# PITPNC1 (Cytoplasmic phosphatidylinositol transfer protein 1) in Homo sapiens

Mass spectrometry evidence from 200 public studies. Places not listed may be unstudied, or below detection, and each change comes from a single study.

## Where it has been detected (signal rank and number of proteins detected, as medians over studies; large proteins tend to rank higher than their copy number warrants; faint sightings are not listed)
blood platelets	#960 of 3000 (2 studies, 900 to 1000)
SEM cells	#1600 of 8100 (1 study)
iPSC-derived cortical neurons	#1300 of 4600 (1 study)
iPSC-derived midbrain dopaminergic neurons	#1600 of 6800 (2 studies, 1500 to 1700)
platelets	#1200 of 3500 (4 studies, 680 to 1800)
iPSC-derived dopaminergic neurons	#2200 of 8800 (1 study)
hippocampal graft (Homo sapiens with Mus musculus)	#2100 of 7600 (1 study)
iPSC-derived neuronal cells	#2200 of 7600 (1 study)
white matter	#2000 of 5200 (2 studies, 1900 to 2200)
soleus muscle	#2100 of 5800 (1 study)
cerebral cortex	#2100 of 5500 (4 studies, 1700 to 2400)
H1299 cells	#2500 of 7500 (2 studies, 1200 to 3700)
brain	#2100 of 5100 (3 studies, 950 to 3400)
frontal cortex	#2100 of 5500 (2 studies, 1800 to 2500)
prefrontal cortex	#2700 of 8500 (1 study)
midbrain organoids	#2300 of 6300 (1 study)
OPM-2 cells	#2700 of 8100 (1 study)
cerebral organoids	#2500 of 6600 (2 studies, 2400 to 2600)
neurons	#2300 of 5800 (1 study)
iPSC-derived neurons	#2700 of 7500 (4 studies, 1400 to 4700)
perirhinal cortex	#2200 of 4900 (1 study)
olfactory bulb	#1900 of 3300 (1 study)
cortical organoids	#2500 of 5500 (2 studies)
brainstem	#2100 of 4000 (1 study)
KMS-34 cells	#2300 of 4700 (1 study)
entorhinal cortex	#2400 of 4800 (1 study)
CA1 region of hippocampus	#2500 of 5300 (1 study)
double-positive cells	#2600 of 5800 (1 study)
EGI-1 cells	#2700 of 5800 (1 study)
induced neurons	#2900 of 6700 (4 studies, 1900 to 4000)
U-87 MG cells	#3200 of 7900 (2 studies, 3100 to 3300)
MAST109 cells	#3400 of 8700 (1 study)
temporal cortex	#2500 of 4800 (2 studies, 2500 to 2600)
peripheral blood mononuclear cells	#2900 of 6300 (2 studies, 1800 to 4000)
dorsolateral prefrontal cortex	#2000 of 2800 (1 study)
cancer cell lines	#3000 of 6600 (1 study)
cancer-associated fibroblasts	#3000 of 6400 (1 study)
BT-20 cells	#2400 of 4000 (1 study)
medulloblastoma tumor	#3500 of 8300 (1 study)
embryoid bodies	#3800 of 9500 (1 study)
premotor cortex	#2400 of 3700 (1 study)
MCF7 and T47D cells	#3400 of 7400 (1 study)
hippocampus	#2800 of 5000 (2 studies, 2500 to 3100)
KCNR cells	#3700 of 8700 (1 study)
medulloblastoma	#3500 of 7700 (2 studies)
iPSC-derived neural cells	#3600 of 8300 (1 study)
Mast97 cells	#3700 of 8700 (1 study)
ML-2 cells	#3000 of 5800 (1 study)
A375 cells	#3200 of 6200 (9 studies, middle half 3000 to 3400)
AML cells	#3100 of 5700 (1 study)
Mono-Mac-6 cells	#3200 of 6000 (1 study)
iPSC-derived retinal pigment epithelium	#3600 of 7600 (1 study)
liver endothelial cells	#3800 of 8400 (1 study)
HUVEC	#3900 of 8500 (1 study)
telencephalic organoids	#3300 of 5900 (1 study)
PC-3 cells	#3700 of 7500 (3 studies, 3000 to 4700)
induced pluripotent stem cells	#3800 of 7900 (9 studies, middle half 3700 to 4000)
cultured breast cell line	#3600 of 6900 (1 study)
CD4+CCR6+ T cells	#3100 of 5000 (1 study)
mesangial cells	#3600 of 6800 (1 study)
substantia nigra	#3100 of 5000 (2 studies, 3000 to 3300)
LM2 cells	#3700 of 7100 (1 study)
dentate gyrus	#3100 of 4900 (1 study)
pancreatic islets	#3700 of 6900 (1 study)
SH-SY5Y cells	#4000 of 8000 (10 studies, middle half 3600 to 4300)
NB1 cells	#3600 of 6700 (1 study)
lung endothelial cells	#4100 of 8500 (1 study)
MM6 cells	#3400 of 5900 (1 study)
LP-1 cells	#4100 of 8100 (1 study)
TT cells	#4200 of 8100 (1 study)
MM.1S cells	#3800 of 6800 (3 studies, 3700 to 4700)
neural progenitor cells	#3500 of 5700 (1 study)
cardiac endothelial cells	#4300 of 8400 (1 study)
EOL-1 cells	#3600 of 5900 (1 study)
renal proximal tubular epithelial cells	#4100 of 7500 (1 study)
NCI-H1568 cells	#4000 of 7200 (1 study)
memory T cells	#3500 of 5500 (1 study)
naive T cells	#3500 of 5400 (1 study)
bone marrow mesenchymal stem cells	#4000 of 7100 (1 study)
MCF-7 cells	#4200 of 7900 (8 studies, middle half 3900 to 4400)
skin fibroblasts	#4100 of 7300 (2 studies, 3800 to 4400)
kidney endothelial cells	#4400 of 8500 (1 study)
endothelial colony forming cells	#4400 of 8300 (1 study)
colon cancer cells	#3800 of 6100 (1 study)
renal proximal tubular epithelial cells (Homo sapiens with BK polyomavirus)	#4200 of 7500 (1 study)
trophectoderm-like cells	#4500 of 8600 (1 study)
HCT116 cells	#4500 of 8300 (6 studies, 3700 to 5400)
differentiated neural progenitor cells	#3800 of 5900 (1 study)
brain endothelial cells	#4600 of 8500 (1 study)
MCF10A cells	#4300 of 7300 (2 studies, 3700 to 4900)
SNU-C5 cells	#4500 of 8000 (1 study)
blood outgrowth endothelial cells	#4600 of 8300 (1 study)
dermal microvascular endothelial cells	#4100 of 6500 (1 study)
SNU-C5 cells (Homo sapiens with Escherichia coli)	#4900 of 9100 (1 study)
MD55A3 cells	#4500 of 7700 (1 study)
pericytes (Homo sapiens with Human immunodeficiency virus 1 with Severe acute respiratory syndrome coronavirus 2)	#4100 of 6500 (1 study)
aortic endothelial cells	#4700 of 8600 (1 study)
NCI-H2030 cells	#4600 of 7900 (1 study)
Jurkat cells	#4600 of 7700 (3 studies, 3900 to 6100)
RS4;11 cells	#4000 of 5800 (1 study)
pancreatic neuroendocrine neoplasm	#4400 of 7000 (1 study)
RC-K8 cells	#4600 of 7800 (1 study)
osteosarcoma cells	#4400 of 7100 (1 study)
GSC456 glioblastoma stem cells	#4400 of 7000 (1 study)
pericytes (Homo sapiens with Severe acute respiratory syndrome coronavirus 2)	#4300 of 6500 (1 study)
urothelial cells (Homo sapiens with BK polyomavirus)	#4600 of 7500 (1 study)
iPSC-derived microglia	#4400 of 6700 (2 studies, 4100 to 4700)
retinal pigment epithelium	#4500 of 7100 (1 study)
pericytes	#4400 of 6500 (1 study)
cervical squamous cell carcinoma cells	#4400 of 6300 (1 study)
lung	#5400 of 9800 (2 studies, 5100 to 5700)
mobilized peripheral blood CD34+ cells	#5000 of 8300 (1 study)
PANC-1 cells	#5100 of 8500 (2 studies, 4800 to 5400)
lymphoma cell lines	#5300 of 9100 (1 study)
K029A cells	#4500 of 6600 (1 study)
BE(2)-C cells	#4800 of 7400 (1 study)
A549 cells	#4900 of 7600 (2 studies, 4400 to 5400)
urothelial cells	#4900 of 7500 (1 study)
HEK293T cells	#5500 of 9600 (3 studies, 5000 to 6100)
H441 cells	#5000 of 7700 (2 studies, 4800 to 5100)
LNCaP cells	#5300 of 8800 (1 study)
fibroblasts	#4900 of 7300 (1 study)
neural stem cells	#5200 of 8400 (2 studies, 4600 to 5800)
Ewing sarcoma cells	#4900 of 7300 (1 study)
fibroblasts (Homo sapiens with Murine respirovirus)	#4900 of 7300 (1 study)
JJN-3 cells	#5300 of 8400 (1 study)
LS180 cells	#6000 of 11000 (1 study)
SK-N-BE(2) cells	#5100 of 7600 (1 study)
glioblastoma	#5300 of 8300 (2 studies, 4500 to 6200)
NALM-6 cells	#5300 of 8100 (1 study)
HT-29 cells	#5700 of 9400 (2 studies, 5700 to 5800)
embryonic stem cells	#5400 of 8300 (2 studies, 4500 to 6300)
HEK293 cells	#5700 of 9000 (3 studies, 5200 to 5800)
SK-MEL-28 cells	#6600 of 11000 (1 study)
1321N1 cells	#6700 of 11000 (1 study)
colorectal tumor	#6600 of 10000 (1 study)
prostate cancer cells	#6500 of 9600 (1 study)
D283 Med cells	#6500 of 9600 (1 study)
MDA-MB-468 cells	#7500 of 11000 (1 study)

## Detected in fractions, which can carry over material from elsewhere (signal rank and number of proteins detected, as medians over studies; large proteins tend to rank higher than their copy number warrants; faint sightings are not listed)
P493-6 cells, membranes	#560 of 2700 (1 study)
spinal cord, synaptoneurosomes	#1100 of 5500 (1 study)

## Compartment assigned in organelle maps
cytosol	NCI-H1568 cells, HEK293 cells, SGBS preadipocytes, iNeurons

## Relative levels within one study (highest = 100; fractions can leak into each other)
MCF7 cells 100, LCC2 cells 90, HCC70 cells 79, HCC1954 cells 78, down to BT-549 cells 39
MCF7 cells 100, MDA-MB-157 cells 97, HCC1143 cells 52, T47D cells 41, down to BT-20 cells 27
MDA-MB-453 cells 100, SUM185PE cells 47, HCC2157 cells 43, MDA-MB-468 cells 40, down to HCC1937 cells 27
ML-2 cells 100, Mono-Mac-6 cells 90, MM6 cells 77, EOL-1 cells 65, down to MV4-11 cells 14
A375 cells 100, RPMI-7951 cells 33, SH-4 cells 18, SK-MEL-1 cells 12, down to G-361 cells 9
NALM-16 cells 100, COG-LL-402h cells 71, Kasumi-2 cells 70, MHH-CALL-3 cells 46, down to ALL-PO cells 14
COG-LL-402h cells 100, Kasumi-2 cells 96, LC4-1 cells 81, COG-LL-319h cells 81, down to ALL-PO cells 21
NOMO-1 cells 100, MOLM-16 cells 19

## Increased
SARS-CoV-2 infection vs mock, both vehicle-treated [primary normal human bronchial epithelial cells (NHBE) grown in culture]: 1.6× (n=6)
day 70 vs day 0 of differentiation [human cerebral organoids derived from stem cells]: 1.8× (n=4)
day 120 vs day 0 of differentiation [human cerebral organoids derived from stem cells]: 1.9× (n=4)
cortical organoids (IDMA medium) vs undifferentiated iPSCs [10-week cortical organoids differentiated from human induced pluripotent stem cells vs human induced pluripotent stem cells (UCLiOO017-A-1 line)]: quantified only in IDMA organoid (n=3)
cortical organoids (BrainPhys medium) vs undifferentiated iPSCs [10-week cortical organoids differentiated from human induced pluripotent stem cells vs human induced pluripotent stem cells (UCLiOO017-A-1 line)]: quantified only in BrainPhys organoid (n=3)
omipalisib vs DMSO [CT5-3hTERT cancer-associated fibroblast spheroids]: 1.6× (n=3)
14 days of differentiation (PBS) vs undifferentiated [human neural stem cells differentiated in culture for 14 days vs human neural stem cells in culture]: 1.6× (n=3)
YRDC knockdown vs control knockdown, both in high threonine medium [human GSC456 glioblastoma stem cells]: 1.7× (n=4)
Ngn2-induced neurons (18 days) vs hiPSCs [human hiPSC-derived Ngn2-induced neurons vs human hiPSCs]: 3.1× (n=2)
day 15 vs day 9 of differentiation [human iPSC-derived NGN2-induced glial-free excitatory neurons (igNeurons) differentiated from iPSCs]: 1.7× (n=3)
day 40 neurons vs undifferentiated iPSCs [human iPSC-derived NGN2-induced glial-free excitatory neurons (igNeurons) differentiated from iPSCs]: 7× (n=3)
day 14 of neuronal differentiation vs undifferentiated iPSCs [human KOLF2.1J iPSCs differentiated into neurons in culture]: 2.4× (n=5)
day 21 of neuronal differentiation vs undifferentiated iPSCs [human KOLF2.1J iPSCs differentiated into neurons in culture]: 3.7× (n=5)
day 28 of neuronal differentiation vs undifferentiated iPSCs [human KOLF2.1J iPSCs differentiated into neurons in culture]: 4.7× (n=5)
erdafitinib-resistant vs parental [human JMSU1 bladder cancer cells]: quantified only in resistant (n=3)
chronic BRAF-inhibitor resistant vs parental, both DMSO-treated [human K029A melanoma cells]: 4.2× (n=3)
day 15 of differentiation vs day 0, wild type [human LUHMES cells differentiated towards neurons in culture]: 2.7× (n=3)
transformed M1B26 cells vs MCF10A cells [FACS-sorted green-labelled human M1B26 cells (transformed MCF10A derivative) vs FACS-sorted red-labelled human MCF10A breast epithelial cells]: 2.2× (n=5)
EZH2 inhibitor vs DMSO [human OCI-Ly18 diffuse large B cell lymphoma cells]: 1.7× (n=4)
DOT1L inhibitor plus EZH2 inhibitor vs DMSO [human OCI-Ly18 diffuse large B cell lymphoma cells]: 2.5× (n=4)
PC3 prostate cancer cells vs benign RWPE-1 cells, both in MEM [human PC3 prostate cancer cells vs human RWPE-1 benign prostate epithelial cells]: 2.5× (n=3)
day 8 vs day 0 of neuronal induction, 2D culture [human ReNcell neural stem cells differentiated into neurons]: 2.1× (n=2)
day 18 vs day 0 of neuronal induction, 2D culture [human ReNcell neural stem cells differentiated into neurons]: 2× (n=2)
day 18 vs day 0 of neuronal induction, 3D culture [human ReNcell neural stem cells differentiated into neurons]: 1.7× (n=2)
rosiglitazone vs DMSO (8 days) [in vitro differentiated human SGBS adipocytes]: 2.9× (n=3)
10 µM TBBPS vs DMSO (8 days) [in vitro differentiated human SGBS adipocytes]: 2× (n=4)
10 µM TCBPS vs DMSO (8 days) [in vitro differentiated human SGBS adipocytes]: 1.8× (n=4)
retinoic acid (7 days) vs vehicle [human SH-SY5Y neuroblastoma cells]: 3.2× (n=3)
differentiated vs undifferentiated, wild type [human SH-SY5Y neuroblastoma cells]: 2.6× (n=3)
day 60 vs day 40 [intact dorsal forebrain-enriched telencephalic organoids grown from human H9 embryonic stem cells]: 1.7× (n=3)
day 90 vs day 60 [intact dorsal forebrain-enriched telencephalic organoids grown from human H9 embryonic stem cells]: 1.6× (n=3)
semantic dementia vs non-demented controls [laser-microdissected grey matter of temporal cortex from human post-mortem brain]: 1.5× (n=22)

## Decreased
CR-1-31-B (10 nM, 36 h) vs DMSO [human A375 melanoma cells]: 1.9× (n=4)
BRAF-inhibitor-resistant A375R vs parental A375, both DMSO-treated [BRAF-inhibitor-resistant human A375R melanoma cells selected with PLX4032 vs human A375 melanoma cells]: 1.6× (n=4)
ancestral SARS-CoV-2 (7 days) vs UV-inactivated ancestral virus [human Calu-3 lung adenocarcinoma cells]: 1.4× (n=3)
embryoid body differentiation vs undifferentiated stem cells [embryoid bodies differentiated from human H9 embryonic stem cells vs human H9 embryonic stem cells]: 1.4× (n=3)
STIL vs FOXJ1-negative epithelium [laser-microdissected epithelial cells from human fallopian tube lesions and high-grade serous carcinoma]: 1.7× (n=8)
cerebral amyloid angiopathy vs non-demented controls (Braak 0-3) [frontal cortex tissue homogenates from human donors]: 2.8× (n=5)
gefitinib-resistant HCC827/GR vs parental HCC827 [human HCC827 lung adenocarcinoma cells]: 1.6× (n=3)
BRG1 knockout after 8 months vs early time point [human HCT116 colorectal cancer cells]: 1.6× (n=2)
day 1 vs day 0 of neuronal differentiation [H9 human embryonic stem cells differentiating into induced neurons by NGN2 induction]: 1.9× (n=2)
day 2 vs day 0 of neuronal differentiation [H9 human embryonic stem cells differentiating into induced neurons by NGN2 induction]: 2.7× (n=2)
day 4 vs day 0 of neuronal differentiation [H9 human embryonic stem cells differentiating into induced neurons by NGN2 induction]: 4.2× (n=2)
day 6 vs day 0 of neuronal differentiation [H9 human embryonic stem cells differentiating into induced neurons by NGN2 induction]: 3.5× (n=2); this study has 3 more such comparisons
day 17 of differentiation vs day 0 [human induced pluripotent stem cells differentiated into keratinocytes in culture]: 3.7× (n=5)
LNCaP prostate cancer cells vs benign RWPE-1 cells, both in MEM [human LNCaP prostate cancer cells vs human RWPE-1 benign prostate epithelial cells]: quantified only in RWPE-1 MEM (n=3)
stimulation (anti-CD3/CD28, IL-12, IL-18, 18 h) vs IL-2 only [IL-2 expanded human MAIT cells isolated from blood and cultured]: 1.5× (n=4)
co-culture with neural progenitor cells vs spheroids alone [human MCF-7 breast cancer cells FACS-sorted from 3D spheroids]: 1.5× (n=4)
RMC-7977 (168 h) vs DMSO [human PANC-1 pancreatic cancer cells]: 2.1× (n=3)
5 uM brequinar (24 h) vs DMSO [human PaTu-8902 pancreatic cancer cells]: 1.4× (n=3)
temozolomide for 6 days vs untreated [human U251 glioblastoma cells under continuous temozolomide treatment]: 1.7× (n=5)
temozolomide for 21 days vs untreated [human U251 glioblastoma cells under continuous temozolomide treatment]: 1.5× (n=5)

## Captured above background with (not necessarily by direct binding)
probe XO44 (2 µM, 1 h) vs DMSO [probe-labelled proteins enriched by NeutrAvidin pull-down from human Jurkat cells]: 11× (n=3)
1 µM XO44 probe vs no probe (DMSO only) [XO44 probe pull-downs from human MV4-11 cells]: quantified only in Probe only (n=2)

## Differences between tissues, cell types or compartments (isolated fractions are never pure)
nucleus vs cytosol, resting cells [Homo sapiens CD4+ T cells]: 3× lower (n=3)
membrane/organelle fraction vs cytosol, resting cells [Homo sapiens CD4+ T cells]: 1.4× lower (n=3)
isolated cerebral vessels vs bulk cortical tissue [cortical brain tissue of healthy adult humans]: 2.4× lower (n=4)
hSYN1::dTomato+ neurons vs SOX2::EGFP+ progenitors at day 40 [Homo sapiens]: 1.9× higher (n=3)
hSYN1::dTomato+ neurons vs SOX2::EGFP+ progenitors at day 60 [Homo sapiens]: 2.3× higher (n=3)
hSYN1::dTomato+ neurons vs SOX2::EGFP+ progenitors at day 90 [Homo sapiens]: 1.9× higher (n=3)
hSYN1::dTomato+ neurons vs SOX2::EGFP+ progenitors at day 120 [Homo sapiens]: 1.3× higher (n=3)
islets vs exocrine tissue, non-pregnant [Homo sapiens]: 1.7× higher (n=6)

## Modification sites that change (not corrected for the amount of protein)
S26 phosphorylation (Q9UKF7): activation for 15 min vs unstimulated [human Jurkat T cells]: 2.4× lower (n=3)
S26 phosphorylation (Q9UKF7): activation for 6 h vs unstimulated [human Jurkat T cells]: 2.3× lower (n=3)
S270 phosphorylation (Q9UKF7): 10% serum (10 min) vs untreated [human ML-1 cells]: 2.3× lower (n=4)
S274 phosphorylation (Q9UKF7): 10% serum (10 min) vs untreated [human ML-1 cells]: 2.9× lower (n=4)
S299 phosphorylation (Q9UKF7): cisplatin for 24 h vs untreated, V5-CT45 cells [human OVCAR5 ovarian cancer cells]: 1.7× lower (n=4)
S299 phosphorylation (Q9UKF7): 8 days vs 0 min of differentiation [human pluripotent stem cells differentiating into cerebral organoids]: 1.4× higher (n=4)
S299 phosphorylation (Q9UKF7): MRTX1257 (72 h) vs DMSO [human SW837 colorectal cancer cells]: 1.7× lower (n=4)
T303 phosphorylation (Q9UKF7): 8 days vs 0 min of differentiation [human pluripotent stem cells differentiating into cerebral organoids]: 1.4× higher (n=4)